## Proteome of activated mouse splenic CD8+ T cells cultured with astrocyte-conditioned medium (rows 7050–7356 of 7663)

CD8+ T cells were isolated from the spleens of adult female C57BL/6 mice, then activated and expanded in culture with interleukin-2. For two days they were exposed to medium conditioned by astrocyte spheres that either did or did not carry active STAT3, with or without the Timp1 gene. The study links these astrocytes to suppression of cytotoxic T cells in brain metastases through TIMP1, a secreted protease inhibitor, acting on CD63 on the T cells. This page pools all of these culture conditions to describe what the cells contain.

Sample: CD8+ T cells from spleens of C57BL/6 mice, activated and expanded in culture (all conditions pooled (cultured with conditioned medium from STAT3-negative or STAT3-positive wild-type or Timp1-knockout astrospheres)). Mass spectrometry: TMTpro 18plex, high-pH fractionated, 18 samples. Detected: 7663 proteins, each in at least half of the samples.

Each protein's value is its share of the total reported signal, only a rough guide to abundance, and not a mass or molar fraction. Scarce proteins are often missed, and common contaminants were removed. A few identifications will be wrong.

Gene,Name,Abundance (ppm)
Prdm16,Histone-lysine N-methyltransferase PRDM16,7.1
Znf740,Zinc finger protein 740,7.1
Rabl2,Rab-like protein 2A,7.1
Acad12,"Acyl-Coenzyme A dehydrogenase family, member 12",7.1
Epb41l5,Band 4.1-like protein 5,7.1
Leng1,Leukocyte receptor cluster member 1 homolog,7.1
Plekha7,Pleckstrin homology domain-containing family A member 7,7.1
Cchcr1,Coiled-coil alpha-helical rod protein 1,7.1
Pmm1,Phosphomannomutase 1,7.1
Amy2a5/Amy1,Pancreatic alpha-amylase 2a5,7.1
Bach2,Transcription regulator protein BACH2,7
Mppe1,Metallophosphoesterase 1,7
Hpse,Heparanase,7
Zc3h3,Zinc finger CCCH domain-containing protein 3,7
Gbp10,Guanylate-binding protein 10,7
Mif4gd,MIF4G domain-containing protein,7
Cyp4v2,Cytochrome P450 4V2,7
Alpk1,Alpha-protein kinase 1,7
Prr14l,Proline rich 14-like,6.9
Asap2,"Arf-GAP with SH3 domain, ANK repeat and PH domain-containing protein 2",6.9
Glt8d1,Glycosyltransferase 8 domain-containing protein 1,6.9
Fam89b,Leucine repeat adapter protein 25,6.9
Ifi211/Ifi205a,Interferon-activable protein 211,6.9
Rspry1,RING finger and SPRY domain-containing protein 1,6.9
Mea1,Male-enhanced antigen 1,6.9
Mcc,Mutated in colorectal cancers,6.9
Ctif,CBP80/20-dependent translation initiation factor,6.9
Zer1,Protein zer-1 homolog,6.9
Sfxn5,Sideroflexin-5,6.8
F8a1,40-kDa huntingtin-associated protein,6.8
Lrrc49,Leucine-rich repeat-containing protein 49,6.8
Akap7,A-kinase anchor protein 7 isoform gamma,6.8
Plekhg1,"Pleckstrin homology domain containing, family G (with RhoGef domain) member 1",6.8
Dusp6,Dual specificity protein phosphatase 6,6.8
Cracr2a,EF-hand calcium-binding domain-containing protein 4B,6.8
Usp18,Ubl carboxyl-terminal hydrolase 18,6.8
Pank3,Pantothenate kinase 3,6.7
Tlnrd1,Talin rod domain-containing protein 1,6.7
Znf235,Zinc finger protein 235,6.7
Cpap,Centrosomal P4.1-associated protein,6.7
Bahd1,Bromo adjacent homology domain-containing 1 protein,6.7
E2f3,Transcription factor E2F3,6.7
Brpf3,Bromodomain and PHD finger-containing protein 3,6.7
Tesc,Calcineurin B homologous protein 3,6.7
Tnrc18,Trinucleotide repeat-containing gene 18 protein,6.7
Clec16a,Protein CLEC16A,6.7
Nhsl1,NHS-like protein 1,6.7
Slx4ip,Protein SLX4IP,6.7
Tmem9,Proton-transporting V-type ATPase complex assembly regulator TMEM9,6.7
Phka1,"Phosphorylase b kinase regulatory subunit alpha, skeletal muscle isoform",6.6
Sestd1,SEC14 domain and spectrin repeat-containing protein 1,6.6
Zfyve21,Zinc finger FYVE domain-containing protein 21,6.6
Med26,Mediator of RNA polymerase II transcription subunit 26,6.6
Mcoln1,Mucolipin-1,6.6
H2-T24,"Histocompatibility 2, T region locus 24",6.6
Trim47,E3 ubiquitin-protein ligase TRIM47,6.6
Bloc1s5,Biogenesis of lysosome-related organelles complex 1 subunit 5,6.6
Tspan31,Tetraspanin-31,6.6
Rab17,Ras-related protein Rab-17,6.6
Nhlrc3,NHL repeat-containing protein 3,6.5
Tbc1d17,TBC1 domain family member 17,6.5
Zhx3,Zinc fingers and homeoboxes protein 3,6.5
Ptprm,Receptor-type tyrosine-protein phosphatase mu,6.5
Sla2,Src-like-adapter 2,6.5
Ostm1,Osteopetrosis-associated transmembrane protein 1,6.5
Gdpgp1,GDP-D-glucose phosphorylase 1,6.5
Cbx2,Chromobox protein homolog 2,6.5
Rbfa,"Putative ribosome-binding factor A, mitochondrial",6.4
Mast2,Microtubule-associated serine/threonine-protein kinase 2,6.4
Bcl2l11,Bcl-2-like protein 11,6.4
Slc7a11,Cystine/glutamate transporter,6.4
Stx2,Syntaxin-2,6.3
Macir,Macrophage immunometabolism regulator,6.3
Depdc5,GATOR1 complex protein DEPDC5,6.3
Ostc,Oligosaccharyltransferase complex subunit OSTC,6.3
Pigq,Phosphatidylinositol N-acetylglucosaminyltransferase subunit Q,6.3
Atf1,Cyclic AMP-dependent transcription factor ATF-1,6.3
Fanca,Fanconi anemia group A protein homolog,6.3
Sema3b,Semaphorin-3B,6.3
Pof1b,Protein POF1B,6.3
Cep76,Centrosomal protein of 76 kDa,6.3
Arl6ip6,ADP-ribosylation factor-like protein 6-interacting protein 6,6.3
Ogdhl,"2-oxoglutarate dehydrogenase-like, mitochondrial",6.3
Asxl2,Putative Polycomb group protein ASXL2,6.2
Ccn1,CCN family member 1,6.2
Cep68,Centrosomal protein of 68 kDa,6.2
Mus81,Structure-specific endonuclease subunit MUS81,6.2
Armcx2,Armadillo repeat-containing X-linked protein 2,6.2
Cep72,Centrosomal protein of 72 kDa,6.2
Slc35c2,Solute carrier family 35 member C2,6.1
Cxcr3,C-X-C chemokine receptor type 3,6.1
Gfi1,Zinc finger protein Gfi-1,6.1
Arhgap23,Rho GTPase-activating protein 23,6.1
Sugp2,SURP and G-patch domain-containing protein 2,6.1
Sav1,Protein salvador homolog 1,6.1
Stk32c,Serine/threonine-protein kinase 32C,6.1
Zcchc24,Zinc finger CCHC domain-containing protein 24,6
Rtel1,Regulator of telomere elongation helicase 1,6
Fignl1,Fidgetin-like protein 1,6
Mcfd2,Multiple coagulation factor deficiency protein 2 homolog,6
Samd4b,Protein Smaug homolog 2,6
Map7d2,MAP7 domain-containing protein 2,6
Slc35e3,Solute carrier family 35 member E3,6
Noct,Nocturnin,6
Abhd15,Protein ABHD15,6
Marchf7,E3 ubiquitin-protein ligase MARCHF7,6
Crcp,DNA-directed RNA polymerase III subunit RPC9,6
Arid5b,AT-rich interactive domain-containing protein 5B,6
Ankrd27,Ankyrin repeat domain-containing protein 27,6
Crtc3,CREB-regulated transcription coactivator 3,6
Atrip,ATR-interacting protein,6
Maf1,Repressor of RNA polymerase III transcription MAF1 homolog,5.9
Senp2,Sentrin-specific protease 2,5.9
Ift46,Intraflagellar transport protein 46 homolog,5.9
Rev1,DNA repair protein REV1,5.9
Clcn5,H(+)/Cl(-) exchange transporter 5,5.9
Lrp6,Low-density lipoprotein receptor-related protein 6,5.9
Tm2d3,TM2 domain-containing protein 3,5.9
Phf20,PHD finger protein 20,5.9
Trim63,E3 ubiquitin-protein ligase TRIM63,5.9
Lysmd1,LysM and putative peptidoglycan-binding domain-containing protein 1,5.8
Gemin2,Gem-associated protein 2,5.8
Pdss1,All trans-polyprenyl-diphosphate synthase PDSS1,5.8
Gab3,GRB2-associated-binding protein 3,5.8
Gab2,GRB2-associated-binding protein 2,5.8
Gas2l1,GAS2-like protein 1,5.8
Cntrob,Centrobin,5.8
Rce1,CAAX prenyl protease 2,5.8
Resf1,Retroelement silencing factor 1,5.8
Hivep2,Transcription factor HIVEP2,5.8
Alms1,Centrosome-associated protein ALMS1,5.8
Fam78a,Protein FAM78A,5.8
Lipt2,"Octanoyl-[acyl-carrier-protein]:protein N-octanoyltransferase LIPT2, mitochondrial",5.8
Slc25a15,Mitochondrial ornithine transporter 1,5.8
Peli1,E3 ubiquitin-protein ligase pellino homolog 1,5.8
Ptrhd1,Putative peptidyl-tRNA hydrolase PTRHD1,5.8
Nr5a1,Steroidogenic factor 1,5.8
Trim14,Tripartite motif-containing protein 14,5.7
Grik2,"Glutamate receptor ionotropic, kainate 2",5.7
Herpud2,Homocysteine-responsive endoplasmic reticulum-resident ubiquitin-like domain member 2 protein,5.7
Mllt3,Protein AF-9,5.7
Zbtb14,Zinc finger and BTB domain-containing protein 14,5.7
Zmym3,Zinc finger MYM-type protein 3,5.7
Desi2,Deubiquitinase DESI2,5.7
E4f1,Transcription factor E4F1,5.7
Tomm6,Mitochondrial import receptor subunit TOM6 homolog,5.7
Cytip,Cytohesin-interacting protein,5.7
Ift56,Intraflagellar transport protein 56,5.7
Rrad,GTP-binding protein RAD,5.6
Mcf2l,Guanine nucleotide exchange factor DBS,5.6
Lyz1,Lysozyme C-1,5.6
Sphk2,Sphingosine kinase 2,5.6
Ier3ip1,Immediate early response 3-interacting protein 1,5.6
Azi2,5-azacytidine-induced protein 2,5.6
Mzt2,Mitotic-spindle organizing protein 2,5.6
Gstt2,Glutathione S-transferase theta-2,5.6
Cd5,T-cell surface glycoprotein CD5,5.6
Vill,Villin-like protein,5.6
Xiap,E3 ubiquitin-protein ligase XIAP,5.6
St3gal5,"Lactosylceramide alpha-2,3-sialyltransferase",5.5
Gng2,Guanine nucleotide-binding protein G(I)/G(S)/G(O) subunit gamma-2,5.5
Mtatp6,ATP synthase F(0) complex subunit a,5.5
Cables1/Cables2,CDK5 and ABL1 enzyme substrate 1,5.5
Spp1,Osteopontin,5.5
Chst14,Carbohydrate sulfotransferase 14,5.5
Zxdc,Zinc finger protein ZXDC,5.5
Kif26b,Kinesin-like protein KIF26B,5.5
Klhl20,Kelch-like protein 20,5.5
Engase,Cytosolic endo-beta-N-acetylglucosaminidase,5.5
Agap1,"Arf-GAP with GTPase, ANK repeat and PH domain-containing protein 1",5.5
Usp22,Ubiquitin carboxyl-terminal hydrolase 22,5.5
Hfe,Hereditary hemochromatosis protein homolog,5.5
Tbck,TBC domain-containing protein kinase-like protein,5.5
Sppl2b,Signal peptide peptidase-like 2B,5.4
Wdfy3,WD repeat and FYVE domain-containing protein 3,5.4
Nxpe3,"Family with sequence similarity 55, member C",5.4
Plagl2,PLAGL2,5.4
Plekha3,Pleckstrin homology domain-containing family A member 3,5.4
Usf1,Upstream stimulatory factor 1,5.4
Zfyve27,Protrudin,5.4
Batf/Mns1,Basic leucine zipper transcriptional factor ATF-like,5.4
Iqcb1,IQ calmodulin-binding motif-containing protein 1,5.4
Gna12,Guanine nucleotide-binding protein subunit alpha-12,5.3
Map3k11,Mitogen-activated protein kinase kinase kinase 11,5.3
Ypel5,Protein yippee-like 5,5.3
Hsbp1,Heat shock factor-binding protein 1,5.3
Tada2a,Transcriptional adapter 2-alpha,5.3
Taf3,Transcription initiation factor TFIID subunit 3,5.3
Snx30,Sorting nexin-30,5.3
Trappc2,Trafficking protein particle complex subunit 2,5.3
Rapgef3,Rap guanine nucleotide exchange factor 3,5.3
Phlpp1,PH domain leucine-rich repeat-containing protein phosphatase 1,5.3
Smtn,Smoothelin,5.3
Scarf1,Scavenger receptor class F member 1,5.3
Pop5,Ribonuclease P/MRP protein subunit POP5,5.3
Xrcc3,DNA repair protein XRCC3,5.2
Nabp2,SOSS complex subunit B1,5.2
Alkbh4,Alpha-ketoglutarate-dependent dioxygenase alkB homolog 4,5.2
Pdf,"Peptide deformylase, mitochondrial",5.2
Miga2,Mitoguardin 2,5.2
Taf1c,TATA box-binding protein-associated factor RNA polymerase I subunit C,5.2
Ccnc,Cyclin-C,5.2
Atxn1l,Ataxin-1-like,5.2
Mtss1,Protein MTSS 1,5.2
Kank1,KN motif and ankyrin repeat domains 1,5.2
Ganc,Neutral alpha-glucosidase C,5.2
Ssr3,Translocon-associated protein subunit gamma,5.2
Zbtb9,Zinc finger and BTB domain-containing protein 9,5.2
Epc2,Enhancer of polycomb homolog 2,5.2
Uvssa,UV-stimulated scaffold protein A,5.1
Znf318,Zinc finger protein 318,5.1
Runx1,Runt-related transcription factor 1,5.1
Dbi,Acyl-CoA-binding protein,5.1
Lto1,Protein LTO1 homolog,5.1
Ccdc71l,Coiled-coil domain containing 71 like,5.1
Klhdc3,Kelch domain-containing protein 3,5.1
Dcp1b,mRNA-decapping enzyme 1B,5.1
Uros,Uroporphyrinogen-III synthase,5.1
Ccdc77,Coiled-coil domain-containing protein 77,5.1
Coa6,Cytochrome c oxidase assembly factor 6 homolog,5
Xkr5,XK-related protein 5,5
Mcph1,Microcephalin,5
Selenon,Selenoprotein N,5
Mindy4,Probable ubiquitin carboxyl-terminal hydrolase MINDY-4,5
Bcar1,Breast cancer anti-estrogen resistance protein 1,5
Rbm12b1,RNA-binding protein 12B-A,5
St6gal1,"Beta-galactoside alpha-2,6-sialyltransferase 1",5
Polm,DNA-directed DNA/RNA polymerase mu,5
Ttc14,Tetratricopeptide repeat protein 14,5
Cd276,CD276 antigen,5
Rcor2,REST corepressor 2,4.9
Znf704,Zinc finger protein 704,4.9
Zbtb2,Zinc finger and BTB domain containing 2,4.9
Tmem237,Transmembrane protein 237,4.9
Slc38a3,Sodium-coupled neutral amino acid transporter 3,4.9
Zc3h12c,Probable ribonuclease ZC3H12C,4.9
Mest,Mesoderm-specific transcript protein,4.9
Dcaf10,DDB1- and CUL4-associated factor 10,4.9
Cmtm7,CKLF-like MARVEL transmembrane domain-containing protein 7,4.9
B3galnt2,"UDP-GalNAc:beta-1,3-N-acetylgalactosaminyltransferase 2",4.8
Tmem115,Transmembrane protein 115,4.8
Tmub2,Transmembrane and ubiquitin-like domain-containing protein 2,4.8
Cln6,"Ceroid-lipofuscinosis, neuronal 6",4.8
Myh11,Myosin-11,4.8
Tent4a,Terminal nucleotidyltransferase 4A,4.8
Pnpla7,Patatin-like phospholipase domain-containing protein 7,4.8
Dixdc1,Dixin,4.8
Neil2,Endonuclease 8-like 2,4.8
Samd4a,Protein Smaug homolog 1,4.7
Socs1,Suppressor of cytokine signaling 1,4.7
Il27ra,Interleukin-27 receptor subunit alpha,4.7
Pabir1,P2R1A-PPP2R2A-interacting phosphatase regulator 1,4.7
Pgghg,Protein-glucosylgalactosylhydroxylysine glucosidase,4.7
Cdc25b,M-phase inducer phosphatase 2,4.7
Sla,Src-like-adapter,4.7
Cdh19,"Cadherin 19, type 2",4.6
Msl3,MSL complex subunit 3,4.6
Sytl3,Synaptotagmin-like protein 3,4.6
Snx11,Sorting nexin-11,4.6
H2-T22,"Histocompatibility 2, T region locus 22",4.6
Gpr68,G-protein coupled receptor 68,4.6
Brd10,Bromodomain containing 10,4.6
Ifnar2,Interferon alpha/beta receptor 2,4.6
Dync2i2,Cytoplasmic dynein 2 intermediate chain 2,4.6
Tmbim1,Protein lifeguard 3,4.6
Cbx6,Chromobox protein homolog 6,4.6
U2af1l4,Splicing factor U2AF 26 kDa subunit,4.6
Aqp9,Aquaporin-9,4.6
Zfhx3,Zinc finger homeobox protein 3,4.6
Phlpp2,PH domain leucine-rich repeat-containing protein phosphatase 2,4.6
Lysmd3,LysM and putative peptidoglycan-binding domain-containing protein 3,4.5
Ino80d,INO80 complex subunit D,4.5
Zrsr2,U2 small nuclear ribonucleoprotein auxiliary factor 35 kDa subunit-related protein 2,4.5
Mmadhc,Cobalamin trafficking protein CblD,4.5
Ptpn13,Tyrosine-protein phosphatase non-receptor type 13,4.5
Chd6,Chromodomain-helicase-DNA-binding protein 6,4.5
Dennd2a,DENN domain-containing protein 2A,4.5
Ano8,Anoctamin-8,4.5
Foxo4,Forkhead box protein O4,4.5
Timm9,Mitochondrial import inner membrane translocase subunit Tim9,4.5
Dnmbp,Dynamin-binding protein,4.5
Pou2f1,"POU domain, class 2, transcription factor 1",4.5
Rptn,Repetin,4.5
Napepld,N-acyl-phosphatidylethanolamine-hydrolyzing phospholipase D,4.5
Pex2,Peroxisome biogenesis factor 2,4.5
Cuedc1,CUE domain-containing protein 1,4.5
Rhoh,Rho-related GTP-binding protein RhoH,4.4
Q8R092,Protein C1orf43 homolog,4.4
Rassf3,Ras association domain-containing protein 3,4.4
Zbtb45,Zinc finger and BTB domain-containing protein 45,4.4
Zc3h12a,Endoribonuclease ZC3H12A,4.4
Mtmr4,"Phosphatidylinositol-3,5-bisphosphate 3-phosphatase MTMR4",4.4
Cdc26,Anaphase-promoting complex subunit CDC26,4.4
Spcs1,Signal peptidase complex subunit 1,4.4
Smurf2/Smurf1,E3 ubiquitin-protein ligase SMURF2,4.4
Ccser2,Serine-rich coiled-coil domain-containing protein 2,4.4
Mpdu1,Mannose-P-dolichol utilization defect 1 protein,4.4
S100a11,Protein S100-A11,4.4
Gnao1,Guanine nucleotide-binding protein G(o) subunit alpha,4.3
Haus2,HAUS augmin-like complex subunit 2,4.3
Vash1,Tubulinyl-Tyr carboxypeptidase 1,4.3
Daam2,Disheveled-associated activator of morphogenesis 2,4.3
Phospho1,Phosphoethanolamine/phosphocholine phosphatase,4.3
Nudt8,Mitochondrial coenzyme A diphosphatase NUDT8,4.3
Trim59,Tripartite motif-containing protein 59,4.3
Prkaa2,5'-AMP-activated protein kinase catalytic subunit alpha-2,4.3
Adat1,tRNA-specific adenosine deaminase 1,4.3